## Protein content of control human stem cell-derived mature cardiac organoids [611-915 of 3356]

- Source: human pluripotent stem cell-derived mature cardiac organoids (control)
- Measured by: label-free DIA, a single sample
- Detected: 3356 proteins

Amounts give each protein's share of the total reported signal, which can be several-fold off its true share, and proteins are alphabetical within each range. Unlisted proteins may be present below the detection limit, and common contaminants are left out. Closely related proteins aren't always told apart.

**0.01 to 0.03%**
- ABLIM1 (Actin-binding LIM protein 1)
- ACAA1 (3-ketoacyl-CoA thiolase, peroxisomal)
- ACOT9 (Acyl-coenzyme A thioesterase 9, mitochondrial)
- ACTR1A (Alpha-centractin)
- ACTR3 (Actin-related protein 3)
- ADPRHL1 (Inactive ADP-ribosyltransferase ARH2)
- AGL (Glycogen debranching enzyme)
- AKAP13 (A-kinase anchor protein 13)
- AKR1A1 (Aldo-keto reductase family 1 member A1)
- ALDH6A1 (Methylmalonate-semialdehyde/malonate-semialdehyde dehydrogenase [acylating], mitochondrial)
- ANP32E (Acidic leucine-rich nuclear phosphoprotein 32 family member E)
- ANXA3 (Annexin A3)
- ANXA7 (Annexin A7)
- APEX1 (DNA repair nuclease/redox regulator APEX1)
- APOO (MICOS complex subunit MIC26)
- ARF3/ARF1 (ADP-ribosylation factor 3)
- ARF4 (ADP-ribosylation factor 4)
- ARHGAP1 (Rho GTPase-activating protein 1)
- ARL3 (ADP-ribosylation factor-like protein 3)
- ARPC3 (Actin-related protein 2/3 complex subunit 3)
- ARPC4 (Actin-related protein 2/3 complex subunit 4)
- ASPH (Aspartyl/asparaginyl beta-hydroxylase)
- ATAD3A (ATPase family AAA domain-containing protein 3A)
- ATP1B3 (Sodium/potassium-transporting ATPase subunit beta-3)
- BAG3 (BAG family molecular chaperone regulator 3)
- BLMH (Bleomycin hydrolase)
- BZW2 (eIF5-mimic protein 1)
- CAPZA1 (F-actin-capping protein subunit alpha-1)
- CASQ2 (Calsequestrin-2)
- CAVIN1 (Caveolae-associated protein 1)
- CBX3 (Chromobox protein homolog 3)
- CBX5 (Chromobox protein homolog 5)
- CCDC141 (Coiled-coil domain-containing protein 141)
- CCT5 (T-complex protein 1 subunit epsilon)
- CD81 (CD81 antigen)
- CDC42BPB (Serine/threonine-protein kinase MRCK beta)
- CFL2 (Cofilin-2)
- COA6 (Cytochrome c oxidase assembly factor 6 homolog)
- COL2A1 (Collagen alpha-1(II) chain)
- COL5A2 (Collagen alpha-2(V) chain)
- COQ8A (Atypical kinase COQ8A, mitochondrial)
- CRYZ (Quinone oxidoreductase)
- CTNND1 (Catenin delta-1)
- CTSC (Dipeptidyl peptidase 1)
- CTSD (Cathepsin D)
- CUL2 (Cullin-2)
- CUTA (Protein CutA)
- CYB5B (Cytochrome b5 type B)
- CYP51A1 (Lanosterol 14-alpha demethylase)
- DAD1 (Dolichyl-diphosphooligosaccharide--protein glycosyltransferase subunit DAD1)
- DARS1 (Aspartate--tRNA ligase, cytoplasmic)
- DAZAP1 (DAZ-associated protein 1)
- DBN1 (Drebrin)
- DBT (Lipoamide acyltransferase component of branched-chain alpha-keto acid dehydrogenase complex, mitochondrial)
- DDAH2 (Putative hydrolase DDAH2)
- DDB1 (DNA damage-binding protein 1)
- DDT (D-dopachrome decarboxylase)
- DDX1 (ATP-dependent RNA helicase DDX1)
- DDX3X (ATP-dependent RNA helicase DDX3X)
- DEK (Protein DEK)
- DGLUCY (D-glutamate cyclase, mitochondrial)
- DHCR7 (7-dehydrocholesterol reductase)
- DIABLO (Diablo IAP-binding mitochondrial protein)
- DIPK2A (Divergent protein kinase domain 2A)
- DMD (Dystrophin)
- DPYSL3 (Dihydropyrimidinase-related protein 3)
- DYSF (Dysferlin)
- ECI2 (Enoyl-CoA delta isomerase 2)
- EIF3A (Eukaryotic translation initiation factor 3 subunit A)
- EIF3B (Eukaryotic translation initiation factor 3 subunit B)
- EIF3CL/EIF3C (Eukaryotic translation initiation factor 3 subunit C-like protein)
- EIF3F (Eukaryotic translation initiation factor 3 subunit F)
- EIF5A (Eukaryotic translation initiation factor 5A-1)
- ELOB (Elongin-B)
- ERH (Enhancer of rudimentary homolog)
- ERLIN2 (Erlin-2)
- ERP29 (Endoplasmic reticulum resident protein 29)
- ERP44 (Endoplasmic reticulum resident protein 44)
- EXOSC2 (Exosome complex component RRP4)
- FABP5 (Fatty acid-binding protein 5)
- FAHD1 (Oxaloacetate tautomerase FAHD1, mitochondrial)
- FAHD2A (Oxaloacetate tautomerase FAHD2A, mitochondrial)
- FAM162A (Protein FAM162A)
- FAM169A (Soluble lamin-associated protein of 75 kDa)
- FARP1 (FERM, ARHGEF and pleckstrin domain-containing protein 1)
- FASN (Fatty acid synthase)
- FAU (Ubiquitin-like FUBI-ribosomal protein eS30 fusion protein)
- FKBP2 (Peptidyl-prolyl cis-trans isomerase FKBP2)
- FKBP3 (Peptidyl-prolyl cis-trans isomerase FKBP3)
- FLOT1 (Flotillin-1)
- FSCN1 (Fascin)
- FTL (Ferritin light chain)
- FUBP1 (Far upstream element-binding protein 1)
- GDI2 (Rab GDP dissociation inhibitor beta)
- GLRX3 (Glutaredoxin-3)
- GNAI3 (Guanine nucleotide-binding protein G(i) subunit alpha-3)
- GNB1 (Guanine nucleotide-binding protein G(I)/G(S)/G(T) subunit beta-1)
- GNB2 (Guanine nucleotide-binding protein G(I)/G(S)/G(T) subunit beta-2)
- GPX1 (Glutathione peroxidase 1)
- GRHPR (Glyoxylate reductase/hydroxypyruvate reductase)
- GYS1 (Glycogen [starch] synthase, muscle)
- HACD3 (Very-long-chain (3R)-3-hydroxyacyl-CoA dehydratase 3)
- HDAC2 (Histone deacetylase 2)
- HDGF (Hepatoma-derived growth factor)
- HINT2 (Adenosine 5'-monophosphoramidase HINT2)
- HK2 (Hexokinase-2)
- HNRNPAB (Heterogeneous nuclear ribonucleoprotein A/B)
- HNRNPH2 (Heterogeneous nuclear ribonucleoprotein H2)
- HNRNPUL1 (Heterogeneous nuclear ribonucleoprotein U-like protein 1)
- HSD17B12 (Very-long-chain 3-oxoacyl-CoA reductase)
- HSD17B4 (Peroxisomal multifunctional enzyme type 2)
- HSPA4 (Heat shock 70 kDa protein 4)
- IARS1 (Isoleucine--tRNA ligase, cytoplasmic)
- IARS2 (Isoleucine--tRNA ligase, mitochondrial)
- IDH3G (Isocitrate dehydrogenase [NAD] subunit gamma, mitochondrial)
- IGF2BP2 (Insulin-like growth factor 2 mRNA-binding protein 2)
- IMPA1 (Inositol monophosphatase 1)
- IMPDH2 (Inosine-5'-monophosphate dehydrogenase 2)
- IPO5 (Importin-5)
- ISOC1 (Isochorismatase domain-containing protein 1)
- ITGA7 (Integrin alpha-7)
- ITSN1 (Intersectin-1)
- KPNA2 (Importin subunit alpha-1)
- KRT19 (Keratin, type I cytoskeletal 19)
- LGALS1 (Galectin-1)
- LGALS3 (Galectin-3)
- LIN28A (Protein lin-28 homolog A)
- LONP1 (Lon protease homolog, mitochondrial)
- LRRC59 (Leucine-rich repeat-containing protein 59)
- LTBP1 (Latent-transforming growth factor beta-binding protein 1)
- MACF1 (Microtubule-actin cross-linking factor 1, isoforms 1/2/3/4/5)
- MACROD1 (ADP-ribose glycohydrolase MACROD1)
- MAGOH/MAGOHB (Protein mago nashi homolog)
- MAP4 (Microtubule-associated protein 4)
- MDK (Midkine)
- MGST2 (Microsomal glutathione S-transferase 2)
- MLEC (Malectin)
- MLIP (Muscular LMNA-interacting protein)
- MMP15 (Matrix metalloproteinase-15)
- MMUT (Methylmalonyl-CoA mutase, mitochondrial)
- MPC1 (Mitochondrial pyruvate carrier 1)
- MRPL12 (Large ribosomal subunit protein bL12m)
- MRPL9 (Large ribosomal subunit protein bL9m)
- MRPS16 (Small ribosomal subunit protein bS16m)
- MRPS31 (Small ribosomal subunit protein mS31)
- MRPS34 (Small ribosomal subunit protein mS34)
- MRPS9 (Small ribosomal subunit protein uS9m)
- MSN (Moesin)
- MXRA7 (Matrix-remodeling-associated protein 7)
- MYL9 (Myosin regulatory light polypeptide 9)
- MYO18A (Unconventional myosin-XVIIIa)
- MYO1C (Unconventional myosin-Ic)
- MYOM2 (Myomesin-2)
- NAE1 (NEDD8-activating enzyme E1 regulatory subunit)
- NARS1 (Asparagine--tRNA ligase, cytoplasmic)
- NDUFA10 (NADH dehydrogenase [ubiquinone] 1 alpha subcomplex subunit 10, mitochondrial)
- NDUFA12 (NADH dehydrogenase [ubiquinone] 1 alpha subcomplex subunit 12)
- NDUFA13 (NADH dehydrogenase [ubiquinone] 1 alpha subcomplex subunit 13)
- NDUFA2 (NADH dehydrogenase [ubiquinone] 1 alpha subcomplex subunit 2)
- NDUFA8 (NADH dehydrogenase [ubiquinone] 1 alpha subcomplex subunit 8)
- NDUFB3 (NADH dehydrogenase [ubiquinone] 1 beta subcomplex subunit 3)
- NDUFB8 (NADH dehydrogenase [ubiquinone] 1 beta subcomplex subunit 8, mitochondrial)
- NDUFS4 (NADH dehydrogenase [ubiquinone] iron-sulfur protein 4, mitochondrial)
- NEXN (Nexilin)
- NOP58 (Nucleolar protein 58)
- NPPA (Natriuretic peptides A)
- NPTN (Neuroplastin)
- NSDHL (Sterol-4-alpha-carboxylate 3-dehydrogenase, decarboxylating)
- NUCKS1 (Nuclear ubiquitous casein and cyclin-dependent kinase substrate 1)
- NUMA1 (Nuclear mitotic apparatus protein 1)
- OBSCN (Obscurin)
- OCIAD1 (OCIA domain-containing protein 1)
- OPA1 (Dynamin-like GTPase OPA1, mitochondrial)
- PAICS (Bifunctional phosphoribosylaminoimidazole carboxylase/phosphoribosylaminoimidazole succinocarboxamide synthetase)
- PARK7 (Parkinson disease protein 7)
- PCCA (Propionyl-CoA carboxylase alpha chain, mitochondrial)
- PCCB (Propionyl-CoA carboxylase beta chain, mitochondrial)
- PDHX (Pyruvate dehydrogenase protein X component, mitochondrial)
- PDIA4 (Protein disulfide-isomerase A4)
- PGM3 (Phosphoacetylglucosamine mutase)
- PHGDH (D-3-phosphoglycerate dehydrogenase)
- PKN2 (Serine/threonine-protein kinase N2)
- PLD3 (5'-3' exonuclease PLD3)
- PLOD2 (Procollagen-lysine,2-oxoglutarate 5-dioxygenase 2)
- PNKD (Probable thioesterase PNKD)
- PPIC (Peptidyl-prolyl cis-trans isomerase C)
- PPP1R12A (Protein phosphatase 1 regulatory subunit 12A)
- PPP1R12B (Protein phosphatase 1 regulatory subunit 12B)
- PRDX4 (Peroxiredoxin-4)
- PRKAA2 (5'-AMP-activated protein kinase catalytic subunit alpha-2)
- PSMA1 (Proteasome subunit alpha type-1)
- PSMA2 (Proteasome subunit alpha type-2)
- PSMA4 (Proteasome subunit alpha type-4)
- PSMA5 (Proteasome subunit alpha type-5)
- PSMA6 (Proteasome subunit alpha type-6)
- PSMB1 (Proteasome subunit beta type-1)
- PSMB2 (Proteasome subunit beta type-2)
- PSMB3 (Proteasome subunit beta type-3)
- PSMC2 (26S proteasome regulatory subunit 7)
- PSMC3 (26S proteasome regulatory subunit 6A)
- PSMC4 (26S proteasome regulatory subunit 6B)
- PSMD1 (26S proteasome non-ATPase regulatory subunit 1)
- PSMD2 (26S proteasome non-ATPase regulatory subunit 2)
- PSMD6 (26S proteasome non-ATPase regulatory subunit 6)
- PSMD8 (26S proteasome non-ATPase regulatory subunit 8)
- PTCD3 (Small ribosomal subunit protein mS39)
- PTGES3 (Prostaglandin E synthase 3)
- PTMS (Parathymosin)
- PURB (Transcriptional regulator protein Pur-beta)
- PYCR1 (Pyrroline-5-carboxylate reductase 1, mitochondrial)
- QKI (KH domain-containing RNA-binding protein QKI)
- RAB1A (Ras-related protein Rab-1A)
- RAB5A (Ras-related protein Rab-5A)
- RAB5C (Ras-related protein Rab-5C)
- RAB6A (Ras-related protein Rab-6A)
- RAC1 (Ras-related C3 botulinum toxin substrate 1)
- RARS1 (Arginine--tRNA ligase, cytoplasmic)
- RBBP4 (Histone-binding protein RBBP4)
- RBM39 (RNA-binding protein 39)
- RBMX (RNA-binding motif protein, X chromosome)
- RCC2 (Protein RCC2)
- RDX (Radixin)
- RPL21 (Large ribosomal subunit protein eL21)
- RPL26 (Large ribosomal subunit protein uL24)
- RPL28 (Large ribosomal subunit protein eL28)
- RPL35 (Large ribosomal subunit protein uL29)
- RPL36A (Large ribosomal subunit protein eL42)
- RPL38 (Large ribosomal subunit protein eL38)
- RPN2 (Dolichyl-diphosphooligosaccharide--protein glycosyltransferase subunit 2)
- RPRD2 (Regulation of nuclear pre-mRNA domain-containing protein 2)
- RPS21 (Small ribosomal subunit protein eS21)
- RPS29 (Small ribosomal subunit protein uS14)
- RTN3 (Reticulon-3)
- RUVBL1 (RuvB-like 1)
- RUVBL2 (RuvB-like 2)
- RYR2 (Ryanodine receptor 2)
- S100A10 (Protein S100-A10)
- SACM1L (Phosphatidylinositol-3-phosphatase SAC1)
- SAP18 (Histone deacetylase complex subunit SAP18)
- SARS1 (Serine--tRNA ligase, cytoplasmic)
- SCO2 (Protein SCO2 homolog, mitochondrial)
- SEMA3C (Semaphorin-3C)
- SEPTIN7 (Septin-7)
- SERBP1 (SERPINE1 mRNA-binding protein 1)
- SF3B1 (Splicing factor 3B subunit 1)
- SF3B3 (Splicing factor 3B subunit 3)
- SH3BGR (SH3 domain-binding glutamic acid-rich protein)
- SHMT2 (Serine hydroxymethyltransferase, mitochondrial)
- SLC16A1 (Monocarboxylate transporter 1)
- SLC25A13 (Electrogenic aspartate/glutamate antiporter SLC25A13, mitochondrial)
- SLC25A24 (Mitochondrial adenyl nucleotide antiporter SLC25A24)
- SLC2A3 (Solute carrier family 2, facilitated glucose transporter member 3)
- SND1 (Staphylococcal nuclease domain-containing protein 1)
- SNRNP70 (U1 small nuclear ribonucleoprotein 70 kDa)
- SNRPA1 (U2 small nuclear ribonucleoprotein A')
- SNRPE (Small nuclear ribonucleoprotein E)
- SNRPGP15/SNRPG (Putative small nuclear ribonucleoprotein G-like protein 15)
- SNTA1 (Alpha-1-syntrophin)
- SNU13 (NHP2-like protein 1)
- SRI (Sorcin)
- SRRT (Serrate RNA effector molecule homolog)
- SRSF10 (Serine/arginine-rich splicing factor 10)
- SSB (Lupus La protein)
- SSR1 (Translocon-associated protein subunit alpha)
- SSR4 (Translocon-associated protein subunit delta)
- ST13 (Hsc70-interacting protein)
- STAT3 (Signal transducer and activator of transcription 3)
- STIP1 (Stress-induced-phosphoprotein 1)
- STK39 (STE20/SPS1-related proline-alanine-rich protein kinase)
- STOML2 (Stomatin-like protein 2, mitochondrial)
- STRN4 (Striatin-4)
- SUCLG2 (Succinate--CoA ligase [GDP-forming] subunit beta, mitochondrial)
- SUMO2 (Small ubiquitin-related modifier 2)
- SVIL (Supervillin)
- TALDO1 (Transaldolase)
- TARDBP (TAR DNA-binding protein 43)
- TARS1 (Threonine--tRNA ligase 1, cytoplasmic)
- TAX1BP3 (Tax1-binding protein 3)
- TFRC (Transferrin receptor protein 1)
- THOC6 (THO complex subunit 6)
- THRAP3 (Thyroid hormone receptor-associated protein 3)
- THSD4 (Thrombospondin type-1 domain-containing protein 4)
- TLN1 (Talin-1)
- TMED10 (Transmembrane emp24 domain-containing protein 10)
- TMED9 (Transmembrane emp24 domain-containing protein 9)
- TMEM11 (Transmembrane protein 11, mitochondrial)
- TMEM65 (Transmembrane protein 65)
- TNPO1 (Transportin-1)
- TOMM22 (Mitochondrial import receptor subunit TOM22 homolog)
- TOMM40 (Mitochondrial import receptor subunit TOM40 homolog)
- TOMM70 (Mitochondrial import receptor subunit TOM70)
- TOP2B (DNA topoisomerase 2-beta)
- TPM4 (Tropomyosin alpha-4 chain)
- TPP1 (Tripeptidyl-peptidase 1)
- TPT1 (Translationally-controlled tumor protein)
- TRA2A (Transformer-2 protein homolog alpha)
- TSFM (Elongation factor Ts, mitochondrial)
- TST (Thiosulfate sulfurtransferase)
- TUBB2A (Tubulin beta-2A chain)
- U2AF1 (Splicing factor U2AF 35 kDa subunit)
- U2AF2 (Splicing factor U2AF 65 kDa subunit)
- UTRN (Utrophin)
- WASHC5 (WASH complex subunit 5)
- XPNPEP3 (Xaa-Pro aminopeptidase 3)
- YWHAB (14-3-3 protein beta/alpha)